== CROWDED NUCLEI 1 (CRWN1) TurboID proximity labeling in Arabidopsis thaliana seedlings ==

CROWDED NUCLEI proteins are plant coiled-coil proteins that form the nuclear lamina under the inner nuclear membrane, filling a role similar to animal lamins. CRWN1 fused to the biotin ligase TurboID was expressed from its own promoter in a crwn1 mutant. One-week-old seedlings were given biotin so that proteins near the bait became biotinylated, and these were captured on streptavidin beads. Wild-type seedlings given the same biotin treatment serve as the background control.

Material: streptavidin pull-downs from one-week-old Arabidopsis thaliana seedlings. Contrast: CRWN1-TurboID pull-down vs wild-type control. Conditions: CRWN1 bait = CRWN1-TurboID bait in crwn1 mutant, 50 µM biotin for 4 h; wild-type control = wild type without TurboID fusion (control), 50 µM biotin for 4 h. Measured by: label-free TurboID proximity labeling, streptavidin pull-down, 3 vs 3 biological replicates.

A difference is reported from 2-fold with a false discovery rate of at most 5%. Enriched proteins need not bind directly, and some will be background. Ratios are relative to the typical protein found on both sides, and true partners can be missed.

Of 381 proteins tested, 30 were enriched.

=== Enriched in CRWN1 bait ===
Gene name	Accession	Name	Fold change
CRWN1	F4HRT5	Protein CROWDED NUCLEI 1	890x
CML12	P25071	Calmodulin-like protein 12	3.7x
At1g13930	Q9XI93	Nodulin-related protein 2	3.4x
NUCL1	Q9FVQ1	Nucleolin 1	2.9x
TIF3C1	O49160	Eukaryotic translation initiation factor 3 subunit C	2.7x
GASA14	Q9LFR3	Gibberellin-regulated protein 14	2.5x
AGP31	Q9FZA2	Non-classical arabinogalactan protein 31	2.5x
HIRD11	Q9SLJ2	Dehydrin HIRD11	2.4x
RSZ22	O81126	Serine/arginine-rich splicing factor RSZ22	2.3x
RPL36AA	O23290	Large ribosomal subunit protein eL42z/eL42y	2.3x
At3g49601	AT3G49601	FUNCTIONS IN: molecular_function unknown	2.2x
TIF3A1	Q9LD55	Eukaryotic translation initiation factor 3 subunit A	2.1x
RPS14C	P42036	Small ribosomal subunit protein uS11x	2x

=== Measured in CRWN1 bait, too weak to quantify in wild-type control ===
Symbol	Protein id	Protein name	Replicates detected
SUN1	Q9FF75	SUN domain-containing protein 1	3/3
HOP1	Q9LNB6	Hsp70-Hsp90 organizing protein 1	3/3
SUN2	Q9SG79	SUN domain-containing protein 2	3/3
CRWN3	Q9CA42	Protein CROWDED NUCLEI 3	3/3
CRWN2	Q9SAF6	Protein CROWDED NUCLEI 2	3/3
At2g21160	P45434	Translocon-associated protein subunit alpha	3/3
NUP1	Q9CAF4	Nuclear pore complex protein NUP1	3/3
CYP65	Q9FJX0	Peptidyl-prolyl cis-trans isomerase CYP65	3/3
KAKU4	Q949W6	Protein KAKU4	3/3
At5g20200	AT5G20200	nucleoporin-related	3/3
At5g46070	AT5G46070	Guanylate-binding family protein	3/3
RPL35AD/RPL35AC	P51422	Large ribosomal subunit protein eL33x	3/3
At3g26560	Q38953	Probable pre-mRNA-splicing factor ATP-dependent RNA helicase DEAH5	3/3
RS41/RS40	P92966	Serine/arginine-rich splicing factor RS41	3/3
RNS2	P42814	Ribonuclease 2	3/3
SCL30A	Q9LHP2	Serine/arginine-rich SC35-like splicing factor SCL30A	3/3
NRP1	Q9ZQ80	Nodulin-related protein 1	3/3

The proteins found only with the bait include SUN1 and SUN2, the inner-membrane half of the LINC complex, along with the lamina partner KAKU4, the nucleoporin NUP1 and the paralogs CRWN2 and CRWN3. Together they trace the inner face of the nuclear envelope. The values are enrichment over a pull-down background, not protein amounts, so the modest gains in ribosomal and translation-initiation proteins may reflect nonspecific binding.